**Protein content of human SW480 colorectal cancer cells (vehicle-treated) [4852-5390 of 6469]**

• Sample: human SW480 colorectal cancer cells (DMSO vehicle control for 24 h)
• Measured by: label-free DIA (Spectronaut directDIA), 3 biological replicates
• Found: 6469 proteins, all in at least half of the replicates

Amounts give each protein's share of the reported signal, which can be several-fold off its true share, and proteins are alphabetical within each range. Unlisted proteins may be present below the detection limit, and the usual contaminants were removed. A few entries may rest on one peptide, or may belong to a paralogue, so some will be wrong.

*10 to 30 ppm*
• ATP-binding cassette sub-family B member 10, mitochondrial (ABCB10)
• Acyl-CoA-binding domain-containing protein 6 (ACBD6)
• Peroxisomal acyl-coenzyme A oxidase 3 (ACOX3)
• Actin-related protein 5 (ACTR5)
• Actin-related protein 8 (ACTR8)
• Activin receptor type-1 (ACVR1)
• Disintegrin and metalloproteinase domain-containing protein 10 (ADAM10)
• Adenylosuccinate synthetase isozyme 1 (ADSS1)
• ATPase family gene 2 protein homolog B (AFG2B)
• Arf-GAP with GTPase, ANK repeat and PH domain-containing protein 1 (AGAP1)
• 1-acyl-sn-glycerol-3-phosphate acyltransferase epsilon (AGPAT5)
• RAC-alpha serine/threonine-protein kinase (AKT1)
• RAC-beta serine/threonine-protein kinase (AKT2)
• Dol-P-Man:Man(5)GlcNAc(2)-PP-Dol alpha-1,3-mannosyltransferase (ALG3)
• Alpha-methylacyl-CoA racemase (AMACR)
• Ankyrin repeat and IBR domain-containing protein 1 (ANKIB1)
• Ankyrin repeat domain-containing protein 50 (ANKRD50)
• Ankyrin repeat and SAM domain-containing protein 1A (ANKS1A)
• Cotranscriptional regulator ARB2A (ARB2A)
• Rho GTPase-activating protein 45 (ARHGAP45)
• AT-rich interactive domain-containing protein 5B (ARID5B)
• Protein ARK2N (ARK2N)
• Aryl hydrocarbon receptor nuclear translocator (ARNT)
• Actin-related protein 2/3 complex subunit 3 (ARPC3)
• cAMP-regulated phosphoprotein 19 (ARPP19)
• Activating signal cointegrator 1 complex subunit 1 (ASCC1)
• Histone chaperone ASF1B (ASF1B)
• Autophagy-related protein 101 (ATG101)
• Autophagy-related protein 2 homolog A (ATG2A)
• Ubiquitin-like modifier-activating enzyme ATG7 (ATG7)
• Phospholipid-transporting ATPase IF (ATP11B)
• Calcium-transporting ATPase type 2C member 1 (ATP2C1)
• ATP synthase F(0) complex subunit f, mitochondrial (ATP5MF)
• Late secretory pathway protein AVL9 homolog (AVL9)
• Axin-2 (AXIN2)
• BCAS3 microtubule associated cell migration factor (BCAS3)
• Branched-chain alpha-ketoacid dehydrogenase kinase (BCKDK)
• BET1 homolog (BET1)
• Protein bicaudal D homolog 1 (BICD1)
• Baculoviral IAP repeat-containing protein 5 (BIRC5)
• Bridge-like lipid transfer protein family member 2 (BLTP2)
• BLOC-1-related complex subunit 6 (BORCS6)
• Integrator complex assembly factor BRAT1 (BRAT1)
• Bromodomain-containing protein 1 (BRD1)
• Bromodomain-containing protein 9 (BRD9)
• BTB/POZ domain-containing protein 2 (BTBD2)
• Uncharacterized protein C19orf47 (C19orf47)
• UPF0688 protein C1orf174 (C1orf174)
• UPF0461 protein C5orf24 (C5orf24)
• Calcium-binding protein 39-like (CAB39L)
• CDK2-associated and cullin domain-containing protein 1 (CACUL1)
• Calmodulin-lysine N-methyltransferase (CAMKMT)
• Guided entry of tail-anchored proteins factor CAMLG (CAMLG)
• Calmodulin-regulated spectrin-associated protein 3 (CAMSAP3)
• Caspase recruitment domain-containing protein 11 (CARD11)
• Caspase-6 (CASP6)
• Caspase-7 (CASP7)
• Caveolae-associated protein 3 (CAVIN3)
• Protein Daple (CCDC88C)
• Coiled-coil domain-containing protein 90B, mitochondrial (CCDC90B)
• Coiled-coil domain-containing protein 91 (CCDC91)
• Coiled-coil domain-containing protein 97 (CCDC97)
• G1/S-specific cyclin-D1 (CCND1)
• CD63 antigen (CD63)
• M-phase inducer phosphatase 3 (CDC25C)
• Cell division cycle-associated protein 2 (CDCA2)
• Cadherin-11 (CDH11)
• Cyclin-dependent kinase 17 (CDK17)
• Threonylcarbamoyladenosine tRNA methylthiotransferase (CDKAL1)
• Chromodomain Y-like protein (CDYL)
• Centrosomal protein of 170 kDa protein B (CEP170B)
• Centrin-2 (CETN2)
• Centrin-3 (CETN3)
• Small ribosomal subunit protein mS37 (CHCHD1)
• Serine/threonine-protein kinase Chk2 (CHEK2)
• Charged multivesicular body protein 6 (CHMP6)
• Inhibitor of nuclear factor kappa-B kinase subunit alpha (CHUK)
• Cytosolic iron-sulfur assembly component 3 (CIAO3)
• Protein capicua homolog (CIC)
• Chloride intracellular channel protein 5 (CLIC5)
• UMP-CMP kinase (CMPK1)
• CCR4-NOT transcription complex subunit 10 (CNOT10)
• Collagen alpha-1(VI) chain (COL6A1)
• COMM domain-containing protein 4 (COMMD4)
• COMM domain-containing protein 9 (COMMD9)
• E3 ubiquitin-protein ligase COP1 (COP1)
• Ubiquinone biosynthesis protein COQ9, mitochondrial (COQ9)
• Cytochrome c oxidase subunit 7A2-like, mitochondrial (COX7A2L)
• Copine-2 (CPNE2)
• Cytokine receptor-like factor 3 (CRLF3)
• Casein kinase I isoform gamma-1 (CSNK1G1)
• Protein CUSTOS (CUSTOS)
• Cytochrome b5 (CYB5A)
• Disheveled-associated activator of morphogenesis 1 (DAAM1)
• Disabled homolog 2 (DAB2)
• Disabled homolog 2-interacting protein (DAB2IP)
• DDB1- and CUL4-associated factor 6 (DCAF6)
• DENN domain-containing protein 4C (DENND4C)
• Protein DENND6A (DENND6A)
• Derlin-1 (DERL1)
• DNA fragmentation factor subunit beta (DFFB)
• Deoxyguanosine kinase, mitochondrial (DGUOK)
• 2-oxoadipate dehydrogenase complex component E1 (DHTKD1)
• Probable ATP-dependent RNA helicase DHX34 (DHX34)
• Dickkopf-related protein 1 (DKK1)
• DnaJ homolog subfamily C member 1 (DNAJC1)
• DnaJ homolog subfamily C member 5 (DNAJC5)
• Deoxynucleotidyltransferase terminal-interacting protein 1 (DNTTIP1)
• Protein DOP1B (DOP1B)
• 2-(3-amino-3-carboxypropyl)histidine synthase subunit 1 (DPH1)
• Diphthine methyl ester synthase (DPH5)
• Dr1-associated corepressor (DRAP1)
• RNA/RNP complex-1-interacting phosphatase (DUSP11)
• Dual specificity protein phosphatase 6 (DUSP6)
• Evolutionarily conserved signaling intermediate in Toll pathway, mitochondrial (ECSIT)
• Tumor necrosis factor receptor superfamily member EDAR (EDAR)
• Polycomb protein EED (EED)
• Eukaryotic elongation factor 2 kinase (EEF2K)
• ETS homologous factor (EHF)
• Histone-lysine N-methyltransferase EHMT2 (EHMT2)
• Eukaryotic translation initiation factor 2-alpha kinase 3 (EIF2AK3)
• Eukaryotic translation initiation factor 4E type 2 (EIF4E2)
• ETS-related transcription factor Elf-1 (ELF1)
• Transcription elongation factor 1 homolog (ELOF1)
• Elongator complex protein 5 (ELP5)
• Ectonucleoside triphosphate diphosphohydrolase 4 (ENTPD4)
• EGF domain-specific O-linked N-acetylglucosamine transferase (EOGT)
• Band 4.1-like protein 5 (EPB41L5)
• Bifunctional epoxide hydrolase 2 (EPHX2)
• Epidermal growth factor receptor substrate 15 (EPS15)
• General transcription and DNA repair factor IIH helicase subunit XPD (ERCC2)
• 3'-5' exoribonuclease 1 (ERI1)
• Serine/threonine-protein kinase/endoribonuclease IRE1 (ERN1)
• ERO1-like protein beta (ERO1B)
• ETS translocation variant 3 (ETV3)
• Exocyst complex component 6B (EXOC6B)
• Exocyst complex component 8 (EXOC8)
• Protein phosphatase EYA3 (EYA3)
• Fanconi anemia core complex-associated protein 100 (FAAP100)
• Protein NOXP20 (FAM114A1)
• Fanconi anemia group D2 protein (FANCD2)
• Fibulin-1 (FBLN1)
• F-box/LRR-repeat protein 18 (FBXL18)
• F-box only protein 30 (FBXO30)
• F-box only protein 38 (FBXO38)
• F-box/WD repeat-containing protein 11 (FBXW11)
• IgG receptor FcRn large subunit p51 (FCGRT)
• Four and a half LIM domains protein 1 (FHL1)
• Formin-like protein 2 (FMNL2)
• Formin-binding protein 1-like (FNBP1L)
• Fibronectin type III domain-containing protein 3B (FNDC3B)
• Forkhead box protein O1 (FOXO1)
• FERM domain-containing protein 4A (FRMD4A)
• FERM domain-containing protein 6 (FRMD6)
• Fibronectin type III and SPRY domain-containing protein 1 (FSD1)
• N-acetylgalactosamine-6-sulfatase (GALNS)
• Granule associated Rac and RHOG effector protein 1 (GARRE1)
• 2-amino-3-ketobutyrate coenzyme A ligase, mitochondrial (GCAT)
• Gem-associated protein 2 (GEMIN2)
• Ribosome-releasing factor 2, mitochondrial (GFM2)
• Gamma-glutamylaminecyclotransferase (GGACT)
• Vitamin K-dependent gamma-carboxylase (GGCX)
• Glucose-induced degradation protein 8 homolog (GID8)
• DNA replication complex GINS protein PSF1 (GINS1)
• Transcriptional activator GLI3 (GLI3)
• Bifunctional UDP-N-acetylglucosamine 2-epimerase/N-acetylmannosamine kinase (GNE)
• Protein GOLM2 (GOLM2)
• GON-4-like protein (GON4L)
• Golgi SNAP receptor complex member 2 (GOSR2)
• Glycerol-3-phosphate acyltransferase 4 (GPAT4)
• G patch domain-containing protein 1 (GPATCH1)
• Glypican-4 (GPC4)
• G-protein-signaling modulator 1 (GPSM1)
• Glutathione peroxidase 7 (GPX7)
• Growth factor receptor-bound protein 10 (GRB10)
• GTP-binding protein 10 (GTPBP10)
• GTP-binding protein 8 (GTPBP8)
• G2 and S phase-expressed protein 1 (GTSE1)
• Histone H3.3 (H3-3A)
• HAUS augmin-like complex subunit 7 (HAUS7)
• Histone deacetylase 7 (HDAC7)
• Homocysteine-responsive endoplasmic reticulum-resident ubiquitin-like domain member 1 protein (HERPUD1)
• Hypermethylated in cancer 2 protein (HIC2)
• High mobility group protein HMGI-C (HMGA2)
• Homeobox protein Hox-B8 (HOXB8)
• 3-keto-steroid reductase/17-beta-hydroxysteroid dehydrogenase 7 (HSD17B7)
• Checkpoint protein HUS1 (HUS1)
• Isoamyl acetate-hydrolyzing esterase 1 homolog (IAH1)
• Islet cell autoantigen 1 (ICA1)
• Little elongation complex subunit 2 (ICE2)
• Intraflagellar transport protein 46 homolog (IFT46)
• Inhibitor of nuclear factor kappa-B kinase subunit beta (IKBKB)
• Inositol polyphosphate-4-phosphatase type I A (INPP4A)
• Inositol polyphosphate 5-phosphatase K (INPP5K)
• Integrator complex subunit 7 (INTS7)
• Integrator complex subunit 9 (INTS9)
• Interleukin-1 receptor-associated kinase 1 (IRAK1)
• Iron-responsive element-binding protein 2 (IREB2)
• Interferon regulatory factor 2-binding protein 2 (IRF2BP2)
• Integrin alpha-2 (ITGA2)
• Integrin alpha-7 (ITGA7)
• Integral membrane protein 2C (ITM2C)
• Protein jagunal homolog 1 (JAGN1)
• Tyrosine-protein kinase JAK1 (JAK1)
• Probable JmjC domain-containing histone demethylation protein 2C (JMJD1C)
• BTB/POZ domain-containing adapter for CUL3-mediated RhoA degradation protein 3 (KCTD10)
• BTB/POZ domain-containing protein KCTD9 (KCTD9)
• Lysine-specific demethylase 2A (KDM2A)
• Lysine-specific demethylase 4B (KDM4B)
• Lysine-specific demethylase 6A (KDM6A)
• Kelch-like ECH-associated protein 1 (KEAP1)
• KH homology domain-containing protein 4 (KHDC4)
• Kinesin-like protein KIF14 (KIF14)
• Kinesin-like protein KIF16B (KIF16B)
• Kinesin-like protein KIF20B (KIF20B)
• Histone-lysine N-methyltransferase 2A (KMT2A)
• Histone-lysine N-methyltransferase 2B (KMT2B)
• Lysine-rich nucleolar protein 1 (KNOP1)
• Lethal(3)malignant brain tumor-like protein 2 (L3MBTL2)
• Protein lin-9 homolog (LIN9)
• Lysophospholipid acyltransferase LPCAT4 (LPCAT4)
• DISP complex protein LRCH3 (LRCH3)
• Prolow-density lipoprotein receptor-related protein 1 (LRP1)
• Leucine-rich repeat-containing protein 9 (LRRC9)
• Ly6/PLAUR domain-containing protein 1 (LYPD1)
• Core histone macro-H2A.2 (MACROH2A2)
• Transcription factor MafG (MAFG)
• Alpha-mannosidase 2 (MAN2A1)
• Dual specificity mitogen-activated protein kinase kinase 6 (MAP2K6)
• Mitogen-activated protein kinase 8 (MAPK8)
• Microtubule-associated protein RP/EB family member 2 (MAPRE2)
• MAU2 chromatid cohesion factor homolog (MAU2)
• Colorectal mutant cancer protein (MCC)
• Mucolipin-3 (MCOLN3)
• Multiple C2 and transmembrane domain-containing protein 1 (MCTP1)
• Mitochondrial calcium uniporter regulator 1 (MCUR1)
• Enoyl-[acyl-carrier-protein] reductase, mitochondrial (MECR)
• Mediator of RNA polymerase II transcription subunit 16 (MED16)
• Mediator of RNA polymerase II transcription subunit 30 (MED30)
• Multiple epidermal growth factor-like domains protein 8 (MEGF8)
• tRNA N(3)-cytidine methyltransferase METTL2B (METTL2B)
• RNA-binding protein MEX3B (MEX3B)
• Major facilitator superfamily domain-containing protein 9 (MFSD9)
• Melanoma inhibitory activity protein 2 (MIA2)
• E3 ubiquitin-protein ligase MIB1 (MIB1)
• [F-actin]-monooxygenase MICAL3 (MICAL3)
• MICAL-like protein 1 (MICALL1)
• MIF4G domain-containing protein (MIF4GD)
• Ubiquitin carboxyl-terminal hydrolase MINDY-3 (MINDY3)
• Misshapen-like kinase 1 (MINK1)
• Multiple inositol polyphosphate phosphatase 1 (MINPP1)
• E3 ubiquitin-protein ligase makorin-1 (MKRN1)
• Protein AF-17 (MLLT6)
• Mitochondrial pyruvate carrier 2 (MPC2)
• Large ribosomal subunit protein bL32m (MRPL32)
• Large ribosomal subunit protein mL51 (MRPL51)
• Large ribosomal subunit protein mL63 (MRPL57)
• Small ribosomal subunit protein mS33 (MRPS33)
• RNA-binding protein Musashi homolog 1 (MSI1)
• Phosphatidylinositol-3,5-bisphosphate 3-phosphatase MTMR3 (MTMR3)
• Peptide chain release factor 1, mitochondrial (MTRF1)
• Multivesicular body subunit 12A (MVB12A)
• Myeloid-associated differentiation marker (MYADM)
• Myosin light chain 6B (MYL6B)
• Unconventional myosin-X (MYO10)
• NEDD4-binding protein 1 (N4BP1)
• NAC-alpha domain-containing protein 1 (NACAD)
• H/ACA ribonucleoprotein complex non-core subunit NAF1 (NAF1)
• N-acylneuraminate-9-phosphatase (NANP)
• Beta-soluble NSF attachment protein (NAPB)
• Probable N-acetyltransferase 14 (NAT14)
• Neurocalcin-delta (NCALD)
• Nuclear receptor coactivator 3 (NCOA3)
• Nuclear distribution protein nudE-like 1 (NDEL1)
• Protein NEDD1 (NEDD1)
• Merlin (NF2)
• Nuclear factor related to kappa-B-binding protein (NFRKB)
• NF-X1-type zinc finger protein NFXL1 (NFXL1)
• Nuclear transcription factor Y subunit alpha (NFYA)
• NHS-like protein 1 (NHSL1)
• NELL2-interacting cell ontogeny regulator 1 (NICOL1)
• Nidogen-1 (NID1)
• NmrA-like family domain-containing protein 1 (NMRAL1)
• Nuclear receptor-binding factor 2 (NRBF2)
• Pro-neuregulin-3, membrane-bound isoform (NRG3)
• Neurogranin (NRGN)
• Kinetochore-associated protein NSL1 homolog (NSL1)
• tRNA (cytosine(72)-C(5))-methyltransferase NSUN6 (NSUN6)
• 7-methylguanosine phosphate-specific 5'-nucleotidase (NT5C3B)
• 5'-nucleotidase domain-containing protein 3 (NT5DC3)
• Protein N-terminal asparagine amidohydrolase (NTAN1)
• Uridine diphosphate glucose pyrophosphatase NUDT14 (NUDT14)
• Nucleotide triphosphate diphosphatase NUDT15 (NUDT15)
• U8 snoRNA-decapping enzyme (NUDT16)
• 8-oxo-dGDP phosphatase NUDT18 (NUDT18)
• Bis(5'-nucleosyl)-tetraphosphatase [asymmetrical] (NUDT2)
• Nucleoporin p58/p45 (NUP58)
• Origin recognition complex subunit 1 (ORC1)
• OTU domain-containing protein 7B (OTUD7B)
• Oxidoreductase NAD-binding domain-containing protein 1 (OXNAD1)
• 3-oxoacyl-[acyl-carrier-protein] synthase, mitochondrial (OXSM)
• PAN2-PAN3 deadenylation complex catalytic subunit PAN2 (PAN2)
• Poly(A) polymerase gamma (PAPOLG)
• Bifunctional 3'-phosphoadenosine 5'-phosphosulfate synthase 2 (PAPSS2)
• POZ-, AT hook-, and zinc finger-containing protein 1 (PATZ1)
• PAX-interacting protein 1 (PAXIP1)
• Pre-B-cell leukemia transcription factor 2 (PBX2)
• Pyruvate carboxylase, mitochondrial (PC)
• Poly(rC)-binding protein 4 (PCBP4)
• Polycomb group RING finger protein 2 (PCGF2)
• Polycomb group RING finger protein 6 (PCGF6)
• Pericentrin (PCNT)
• Programmed cell death protein 7 (PDCD7)
• Myomegalin (PDE4DIP)
• [Pyruvate dehydrogenase (acetyl-transferring)] kinase isozyme 1, mitochondrial (PDK1)
• [Pyruvate dehydrogenase (acetyl-transferring)] kinase isozyme 2, mitochondrial (PDK2)
• [Pyruvate dehydrogenase (acetyl-transferring)] kinase isozyme 3, mitochondrial (PDK3)
• Peroxisomal trans-2-enoyl-CoA reductase (PECR)
• Peroxisome assembly protein 26 (PEX26)
• Peroxisomal targeting signal 1 receptor (PEX5)
• CDP-diacylglycerol--glycerol-3-phosphate 3-phosphatidyltransferase, mitochondrial (PGS1)
• PHD finger protein 20 (PHF20)
• PH-interacting protein (PHIP)
• Phosphorylase b kinase regulatory subunit alpha, liver isoform (PHKA2)
• Phosphorylase b kinase regulatory subunit beta (PHKB)
• PITH domain-containing protein 1 (PITHD1)
• E3 ubiquitin-protein ligase Praja-2 (PJA2)
• Plakophilin-4 (PKP4)
• Lysosomal phospholipase A and acyltransferase (PLA2G15)
• Urokinase plasminogen activator surface receptor (PLAUR)
• 1-phosphatidylinositol 4,5-bisphosphate phosphodiesterase delta-1 (PLCD1)
• 1-phosphatidylinositol 4,5-bisphosphate phosphodiesterase delta-3 (PLCD3)
• Pleckstrin homology domain-containing family F member 2 (PLEKHF2)
• Pleckstrin homology domain-containing family O member 2 (PLEKHO2)
• Phospholipid scramblase 1 (PLSCR1)
• Probable thioesterase PNKD (PNKD)
• Calcium-independent phospholipase A2-gamma (PNPLA8)
• Protein O-glucosyltransferase 1 (POGLUT1)
• DNA-directed RNA polymerase I subunit RPA43 (POLR1F)
• DNA-directed RNA polymerase III subunit RPC2 (POLR3B)
• DNA-directed RNA polymerase III subunit RPC4 (POLR3D)
• Ribonuclease P protein subunit p20 (POP7)
• Protein phosphatase 1 regulatory subunit 12C (PPP1R12C)
• Protein phosphatase 1 regulatory subunit 3D (PPP1R3D)
• Proline-rich protein PRCC (PRCC)
• cAMP-dependent protein kinase catalytic subunit beta (PRKACB)
• Protein kinase C theta type (PRKCQ)
• Prospero homeobox protein 1 (PROX1)
• Pre-mRNA-processing factor 39 (PRPF39)
• Proline-rich protein 12 (PRR12)
• Exopolyphosphatase PRUNE1 (PRUNE1)
• Tyrosine-protein phosphatase non-receptor type 14 (PTPN14)
• Tyrosine-protein phosphatase non-receptor type 2 (PTPN2)
• Ras-related protein Rab-22A (RAB22A)
• Ras-related protein Rab-30 (RAB30)
• Ras-related protein Rab-8B (RAB8B)
• Geranylgeranyl transferase type-2 subunit alpha (RABGGTA)
• Helicase ARIP4 (RAD54L2)
• Ran-binding protein 9 (RANBP9)
• RB1-inducible coiled-coil protein 1 (RB1CC1)
• Retinoblastoma-like protein 1 (RBL1)
• RNA-binding protein 20 (RBM20)
• RNA-binding protein 4B (RBM4B)
• Recombining binding protein suppressor of hairless (RBPJ)
• RCC1 domain-containing protein 1 (RCCD1)
• Receptor expression-enhancing protein 3 (REEP3)
• RAB11-binding protein RELCH (RELCH)
• Ral guanine nucleotide dissociation stimulator-like 2 (RGL2)
• Regulator of G-protein signaling 10 (RGS10)
• RAD50-interacting protein 1 (RINT1)
• Serine/threonine-protein kinase RIO1 (RIOK1)
• Serine/threonine-protein kinase RIO2 (RIOK2)
• Ribosomal oxygenase 2 (RIOX2)
• RNA ligase 1 (RLIG1)
• RecQ-mediated genome instability protein 1 (RMI1)
• Ribonuclease H1 (RNASEH1)
• Tyrosine-protein kinase transmembrane receptor ROR2 (ROR2)
• Putative RNA polymerase II subunit B1 CTD phosphatase RPAP2 (RPAP2)
• Ribonuclease P protein subunit p40 (RPP40)
• Ribosomal protein S6 kinase beta-2 (RPS6KB2)
• Ras-responsive element-binding protein 1 (RREB1)
• Remodeling and spacing factor 1 (RSF1)
• NAD(P)H oxidoreductase RTN4IP1, mitochondrial (RTN4IP1)
• Myotubularin-related protein 5 (SBF1)
• Myotubularin-related protein 13 (SBF2)
• Somatomedin-B and thrombospondin type-1 domain-containing protein (SBSPON)
• Sec1 family domain-containing protein 2 (SCFD2)
• Protein SCO2 homolog, mitochondrial (SCO2)
• Selenoprotein F (SELENOF)
• Thioredoxin reductase-like selenoprotein T (SELENOT)
• Serine incorporator 1 (SERINC1)
• Pigment epithelium-derived factor (SERPINF1)
• Histone-lysine N-methyltransferase SETDB1 (SETDB1)
• Splicing factor, suppressor of white-apricot homolog (SFSWAP)
• SH3 domain-binding protein 1 (SH3BP1)
• Protein Shroom1 (SHROOM1)
• Protein Shroom2 (SHROOM2)
• Serine/threonine-protein kinase SIK3 (SIK3)
• Paired amphipathic helix protein Sin3b (SIN3B)
• SIN3-HDAC complex-associated factor (SINHCAF)
• NAD-dependent protein deacylase sirtuin-5, mitochondrial (SIRT5)
• Solute carrier family 12 member 7 (SLC12A7)
• Excitatory amino acid transporter 1 (SLC1A3)
• Mitochondrial basic amino acids transporter (SLC25A29)
• Solute carrier family 25 member 32 (SLC25A32)
• Mitochondrial glutathione transporter SLC25A40 (SLC25A40)
• Equilibrative nucleoside transporter 2 (SLC29A2)
• Proton-coupled zinc antiporter SLC30A9, mitochondrial (SLC30A9)
• Acetyl-coenzyme A transporter 1 (SLC33A1)
• Solute carrier family 35 member E1 (SLC35E1)
• Sodium-coupled neutral amino acid transporter 7 (SLC38A7)
• Large neutral amino acids transporter small subunit 3 (SLC43A1)
• Probable RNA polymerase II nuclear localization protein SLC7A6OS (SLC7A6OS)
• SWI/SNF-related matrix-associated actin-dependent regulator of chromatin subfamily A containing DEAD/H box 1 (SMARCAD1)
• Structural maintenance of chromosomes protein 5 (SMC5)
• Nonsense-mediated mRNA decay factor SMG7 (SMG7)
• Small integral membrane protein 12 (SMIM12)
• Smoothelin (SMTN)
• E3 ubiquitin-protein ligase SMURF2 (SMURF2)
• Smad nuclear-interacting protein 1 (SNIP1)
• Beta-1-syntrophin (SNTB1)
• Ankyrin repeat domain-containing protein SOWAHC (SOWAHC)
• Transcription factor Sp1 (SP1)
• Msx2-interacting protein (SPEN)
• Kunitz-type protease inhibitor 2 (SPINT2)
• Protein spire homolog 1 (SPIRE1)
• Protein spinster homolog 1 (SPNS1)
• SLIT-ROBO Rho GTPase-activating protein 1 (SRGAP1)
• Serine/threonine-protein kinase 25 (STK25)
• Serine/threonine-protein kinase 32C (STK32C)
• STE20/SPS1-related proline-alanine-rich protein kinase (STK39)
• Stonin-2 (STON2)
• Striatin-interacting protein 1 (STRIP1)
• Syntaxin-10 (STX10)
• Sin3 histone deacetylase corepressor complex component SDS3 (SUDS3)
• Small ubiquitin-related modifier 2 (SUMO2)
• Supervillin (SVIL)
• Tyrosine-protein kinase SYK (SYK)
• Nesprin-3 (SYNE3)
• TGF-beta-activated kinase 1 and MAP3K7-binding protein 2 (TAB2)
• Transcriptional adapter 3 (TADA3)
• Transcription initiation factor TFIID subunit 4 (TAF4)
• Transport and Golgi organization protein 6 homolog (TANGO6)
• TBC1 domain family member 22A (TBC1D22A)
• TATA box-binding protein-like 1 (TBPL1)
• T-box transcription factor TBX3 (TBX3)
• Tudor domain-containing protein 3 (TDRD3)
• Tudor and KH domain-containing protein (TDRKH)
• Transcription elongation factor, mitochondrial (TEFM)
• Transcription factor Dp-1 (TFDP1)
• TCF3 fusion partner (TFPT)
• Transforming growth factor beta-1 proprotein (TGFB1)
• Transforming growth factor beta-1-induced transcript 1 protein (TGFB1I1)
• Transforming growth factor-beta-induced protein ig-h3 (TGFBI)
• THAP domain-containing protein 11 (THAP11)
• Tubulointerstitial nephritis antigen-like (TINAGL1)
• Translation machinery-associated protein 16 (TMA16)
• Transmembrane protein 181 (TMEM181)
• Transmembrane protein 231 (TMEM231)
• Trimeric intracellular cation channel type B (TMEM38B)
• Transmembrane protein 51 (TMEM51)
• Mechanosensitive cation channel TMEM63A (TMEM63A)
• Trimethyllysine dioxygenase, mitochondrial (TMLHE)
• TNFAIP3-interacting protein 1 (TNIP1)
• Trinucleotide repeat-containing gene 6B protein (TNRC6B)
• Target of EGR1 protein 1 (TOE1)
• Tonsoku-like protein (TONSL)
• DNA topoisomerase 3-alpha (TOP3A)
• Tubulin polymerization-promoting protein family member 3 (TPPP3)
• TRAF-type zinc finger domain-containing protein 1 (TRAFD1)
• Trafficking protein particle complex subunit 11 (TRAPPC11)
• Trafficking protein particle complex subunit 12 (TRAPPC12)
• E3 ubiquitin-protein ligase TRIM11 (TRIM11)
• Tripartite motif-containing protein 3 (TRIM3)
• E3 ubiquitin-protein ligase TRIM41 (TRIM41)
• E3 ubiquitin-protein ligase TRIM71 (TRIM71)
• Triple functional domain protein (TRIO)
• tRNA (adenine(58)-N(1))-methyltransferase catalytic subunit TRMT61A (TRMT61A)
• Mitochondrial tRNA-specific 2-thiouridylase 1 (TRMU)
• Tuberin (TSC2)
• TSC22 domain family protein 4 (TSC22D4)
• Tetratricopeptide repeat protein 1 (TTC1)
• Tetratricopeptide repeat protein 7A (TTC7A)
• Transcription termination factor 2 (TTF2)
• TELO2-interacting protein 2 (TTI2)
• Protein tweety homolog 3 (TTYH3)
• Gamma-tubulin complex component 4 (TUBGCP4)
• Thioredoxin-like protein 4B (TXNL4B)
• tRNA wybutosine-synthesizing protein 5 (TYW5)
• Ubiquitin-ribosomal protein eL40 fusion protein (UBA52)
• Ubiquitin-conjugating enzyme E2 G1 (UBE2G1)
• Ubiquitin-conjugating enzyme E2 J1 (UBE2J1)
• Ubiquitin-conjugating enzyme E2 variant 1 (UBE2V1)
• Ubiquitin-like protein 7 (UBL7)
• E3 ubiquitin-protein ligase UBR2 (UBR2)
• E3 ubiquitin-protein ligase UBR3 (UBR3)
• Ceramide glucosyltransferase (UGCG)
• Ubiquinol-cytochrome-c reductase complex assembly factor 3 (UQCC3)
• Cytochrome b-c1 complex subunit 9 (UQCR10)
• Vesicle transport protein USE1 (USE1)
• Upstream stimulatory factor 1 (USF1)
• Ubiquitin carboxyl-terminal hydrolase 16 (USP16)
• Ubiquitin carboxyl-terminal hydrolase 25 (USP25)
• Ubiquitin carboxyl-terminal hydrolase 34 (USP34)
• Ubiquitin carboxyl-terminal hydrolase 36 (USP36)
• Ubiquitin carboxyl-terminal hydrolase 38 (USP38)
• U3 small nucleolar RNA-associated protein 15 homolog (UTP15)
• Neurosecretory protein VGF (VGF)
• Vacuolar protein sorting-associated protein 37A (VPS37A)
• WW domain-containing adapter protein with coiled-coil (WAC)
• WD repeat and HMG-box DNA-binding protein 1 (WDHD1)
• WD repeat-containing protein 54 (WDR54)
• Serine/threonine-protein kinase WNK2 (WNK2)
• Protein Wnt-16 (WNT16)
• Protein Wnt-5a (WNT5A)
• Protein WWC2 (WWC2)
• NEDD4-like E3 ubiquitin-protein ligase WWP2 (WWP2)
• YEATS domain-containing protein 4 (YEATS4)
• E3 SUMO-protein ligase ZBED1 (ZBED1)
• Zinc finger and BTB domain-containing protein 40 (ZBTB40)
• Protein archease (ZBTB8OS)
• Zinc finger CCCH domain-containing protein 13 (ZC3H13)
• Zinc finger CCHC domain-containing protein 9 (ZCCHC9)
• AN1-type zinc finger protein 3 (ZFAND3)
• Zinc finger C3H1 domain-containing protein (ZFC3H1)
• Zinc finger FYVE domain-containing protein 1 (ZFYVE1)
• Zinc finger FYVE domain-containing protein 16 (ZFYVE16)
• Zinc fingers and homeoboxes protein 2 (ZHX2)
• Zinc finger matrin-type protein 2 (ZMAT2)
• Zinc finger protein 280C (ZNF280C)
• Zinc finger protein 316 (ZNF316)
• Zinc finger protein 320 (ZNF320)
• Zinc finger protein 384 (ZNF384)
• E3 SUMO-protein ligase ZNF451 (ZNF451)
• Zinc finger protein 529 (ZNF529)
• Zinc finger protein 618 (ZNF618)
• Zinc finger protein 704 (ZNF704)
• Zinc finger protein 845 (ZNF845)
• Zinc finger HIT domain-containing protein 2 (ZNHIT2)